== Malate dehydrogenase (LOC411014) in Apis mellifera ==

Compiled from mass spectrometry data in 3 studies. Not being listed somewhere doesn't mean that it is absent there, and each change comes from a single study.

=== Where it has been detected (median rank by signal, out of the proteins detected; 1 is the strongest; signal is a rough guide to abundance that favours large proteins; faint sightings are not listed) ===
- whole body	no. 130 of 1700 (1 study)
- antenna	no. 83 of 380 (1 study)
- venom	no. 300 of 450 (1 study)